Title: Pik3r2 (Phosphatidylinositol 3-kinase regulatory subunit beta), Mus musculus [O08908]

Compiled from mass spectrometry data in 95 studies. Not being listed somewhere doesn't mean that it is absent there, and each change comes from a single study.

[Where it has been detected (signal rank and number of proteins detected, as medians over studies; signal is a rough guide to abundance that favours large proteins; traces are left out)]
lung adenocarcinoma cells; #1700 of 5500 (1 study)
ML-1 cells; #2100 of 7000 (1 study)
nucleus accumbens; #2000 of 5400 (1 study)
midbrain; #2200 of 5100 (1 study)
spermatogonia; #2500 of 5900 (2 studies, 1800 to 3100)
podocytes; #2800 of 7400 (1 study)
Hepa 1-6 cells; #2600 of 6100 (2 studies, 1200 to 4000)
testis; #3500 of 8900 (2 studies, 3400 to 3600)
NIH-3T3 cells; #2800 of 5700 (1 study)
lung fibroblasts; #3200 of 7100 (1 study)
E0771 cells; #3100 of 6000 (1 study)
embryonic fibroblasts; #3500 of 6900 (4 studies, 2700 to 4200)
hippocampus; #3000 of 5200 (16 studies, middle half 2600 to 3400)
cortical neurons (Mus musculus with West Nile virus); #3000 of 4800 (1 study)
brain; #3500 of 6300 (16 studies, middle half 2800 to 4600)
MH22a cells; #3500 of 6300 (1 study)
tenocytes; #3400 of 6200 (1 study)
hepatoma cells; #4100 of 8600 (1 study)
Th2 cells; #3800 of 7100 (1 study)
thalamus; #4200 of 8800 (1 study)
spermatocytes; #3800 of 7000 (1 study)
iKras PDAC cells; #3300 of 5100 (1 study)
cortical neurons; #4300 of 8600 (1 study)
MutuDC cells; #3800 of 6400 (1 study)
hippocampal neurons; #4200 of 8000 (1 study)
spinal cord; #3900 of 6900 (1 study)
RAW264.7 cells; #3800 of 6200 (1 study)
cerebral cortex; #4000 of 6900 (6 studies, 2600 to 5000)
striatum; #4100 of 7200 (4 studies, 2200 to 5400)
cerebellum; #4000 of 6800 (2 studies)
BMA3.1A7 cells; #3600 of 5500 (1 study)
neocortex; #3500 of 5100 (1 study)
fibroblasts; #4400 of 7900 (1 study)
Th17 cells; #3900 of 6000 (1 study)
embryonic stem cells; #4300 of 7200 (5 studies, 2600 to 5400)
primary neurons; #5000 of 9200 (1 study)
bone marrow-derived macrophages; #4600 of 7800 (1 study)
visceral adipose tissue; #4900 of 8700 (1 study)
prefrontal cortex; #4200 of 6300 (2 studies, 4000 to 4400)
subcutaneous adipose tissue; #5000 of 8700 (1 study)
kidney glomerulus; #5100 of 8800 (1 study)
BV-2 cells; #5100 of 8100 (1 study)
bone marrow inflammatory monocytes; #4600 of 6700 (1 study)
anterior presomitic mesoderm; #4900 of 7500 (1 study)
IMG microglial cells; #5100 of 8100 (1 study)
somites; #5000 of 7500 (1 study)
posterior presomitic mesoderm; #5100 of 7400 (1 study)
embryo head; #5100 of 7400 (1 study)
spinal cord macrophages; #5400 of 8400 (1 study)
liver; #6100 of 11000 (1 study)
kidney; #6200 of 11000 (1 study)

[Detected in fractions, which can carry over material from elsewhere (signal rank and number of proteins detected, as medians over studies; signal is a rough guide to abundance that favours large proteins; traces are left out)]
cerebral cortex, synaptoneurosomes; #2500 of 8600 (1 study)

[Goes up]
anti-CD40 + IL-4 (40 h) vs naive — B cells purified from lymph nodes of adult C57BL/6 mice — 1.9-fold (n=3)
medium from Atg7 knockout adipocytes vs medium from wild type adipocytes, both on high-fat diet — medium conditioned for 24 h by gonadal white adipose tissue adipocytes from high-fat-diet-fed mice — 1.7-fold (n=4)
ethanol vs untreated, in wild-type cells — mouse kidney medullary (KM) cells — quantified only in WT EtOH (n=3)
ethanol vs untreated, in Bbs4 knockout cells — mouse kidney medullary (KM) cells — quantified only in Bbs4 KO EtOH (n=3)
postnatal day 5 vs day 2 — oocytes isolated from mouse ovaries — 13-fold (n=6)
postnatal day 15 vs day 10 — oocytes isolated from mouse ovaries — 2.2-fold (n=6)

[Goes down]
activated vs naive — primary B cells from mouse lymph nodes — 3.9-fold (n=3)
zygotene vs leptotene spermatocytes — sorted male germ cells from mouse testis — 1.7-fold (n=3)
hypoxia vs normoxia, wild type — murine T cells — 1.7-fold (n=4)

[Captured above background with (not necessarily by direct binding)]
PSD95 intrabody-TurboID vs control TurboID, wild-type mice, 1 month — biotinylated proteins captured from hippocampal CA1 pyramidal neurons of mice — 2.7-fold (n=4)
PSD95 intrabody-TurboID vs control TurboID, AppNL-G-F mice, 1 month — biotinylated proteins captured from hippocampal CA1 pyramidal neurons of mice — 2.7-fold (n=4)
Homer1 intrabody-TurboID vs control TurboID — biotinylated proteins captured from hippocampal CA1 pyramidal neurons of mice — 4.5-fold (n=4)
Avi-PLEKHS1 pull-down vs untagged control pull-down, Pten knockout — streptavidin pull-downs from prostate of mice — 7-fold (n=3)

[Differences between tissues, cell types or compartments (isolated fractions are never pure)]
kidney vs brain — Mus musculus — 1.6-fold lower (n=2)
liver vs brain — Mus musculus — 1.5-fold lower (n=2)

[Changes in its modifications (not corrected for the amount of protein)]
Y443 phosphotyrosine (O08908): Fgfr2 lacking exon 18 vs full-length Fgfr2 — mouse NMuMG mammary epithelial cells stably expressing the indicated construct — 2.3-fold lower (n=3)
Y458 phosphotyrosine (O08908): Fgfr2 lacking exon 18 vs full-length Fgfr2 — mouse NMuMG mammary epithelial cells stably expressing the indicated construct — 3.9-fold lower (n=3)